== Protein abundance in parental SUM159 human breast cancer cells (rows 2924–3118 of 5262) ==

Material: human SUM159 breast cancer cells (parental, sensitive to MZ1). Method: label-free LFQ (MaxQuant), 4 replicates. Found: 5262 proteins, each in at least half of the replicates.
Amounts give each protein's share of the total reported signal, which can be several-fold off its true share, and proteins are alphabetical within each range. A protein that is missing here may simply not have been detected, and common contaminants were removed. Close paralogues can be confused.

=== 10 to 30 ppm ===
- AAR2
- ABRAXAS2
- ACTR10
- ADRM1
- AFDN
- AIDA
- AKAP11
- ALG2
- ANAPC5
- ANKLE2
- APAF1
- APOOL
- ARFIP2
- ARHGAP12
- ARMC10
- ASL
- ATG5
- ATM
- ATP2C1
- ATP6V1F
- ATRX
- ATXN2
- BABAM2
- BUD23
- C9orf78
- CA12
- CC2D1A
- CCDC50
- CCDC93
- CHAF1B
- CHCHD4
- CHMP5
- CHMP7
- CIAO3
- COA6
- COG7
- COL1A1
- COMMD2
- CREB1/ATF1
- CWF19L1
- DCAF7
- DDAH1
- DLG5
- DNAJB4
- DOCK1
- DOHH
- DRG2
- DSP
- DUSP12
- DYNC2H1
- DYNLL2
- EIF4E2
- ELP3
- ENG
- ERGIC2
- EXOC8
- F3
- FAHD1
- FBXL18
- FHL3
- FIBP
- FRYL
- FUCA2
- FXR2
- GABPA
- GADD45GIP1
- GGCX
- GHITM
- GNL3L
- GOLGA5
- GPAT3
- GRIPAP1
- GTF2E2
- GTF3C3
- H2AC21
- HAGH
- HCFC2
- HMG20A
- HS1BP3
- HTRA2
- INTS3
- ISG15
- IWS1
- KIF21A
- KPNA1
- LAMTOR3
- LARP7
- LGALS8
- LSM12
- LSM14A
- MACROD1
- MAGED1
- MAP2K4
- MAPRE3
- MARCHF5
- MGST3
- MLH1
- MOCS2
- MORF4L2
- MPDZ
- MRPL28
- MRPL33
- MRPL46
- MRPL47
- MRPS30
- MTMR2
- NAA35
- NACC1
- NCAM1
- NCBP2
- NCOA5
- NDRG1
- NDUFA2
- NDUFA3
- NELFE
- NT5C3A
- NUSAP1
- ORC4
- OSBPL9
- PATL1
- PHKB
- PI4KA
- PIEZO1
- PIH1D1
- PKIB
- POGLUT2
- POLA2
- PRKCI
- PRRC2B
- PUDP
- PYCR3
- RABGGTB
- RB1
- RBM7
- RELB
- RHOT1
- RHOT2
- RNGTT
- RPL22L1
- SAR1B
- SBNO1
- SCAF11
- SCO1
- SDSL
- SELENOF
- SETD7
- SGTB
- SIL1
- SLC25A15
- SLC35E1
- SLC39A10
- SLTM
- SMAP2
- SMN1
- SNX18
- SPANXC/SPANXD
- SRA1
- STAT2
- STK38
- TAB1
- TACC1
- TATDN1
- TBC1D13
- TBC1D9B
- TCIRG1
- TEX10
- TFB1M
- THG1L
- THUMPD3
- TIMM10
- TIMM8B
- TM9SF1
- TMA16
- TMCO1
- TOX4
- TRAPPC11
- TRAPPC6B
- TRIP10
- TRRAP
- TTC27
- TTC9C
- TUBB2A
- TUBGCP2
- UBE2D3
- UBFD1
- UHRF1
- UTP11
- VPS26B
- WAC
- WASHC3
- YRDC
- YTHDF1
- ZC3H11A
- ZFPL1
- ZNF143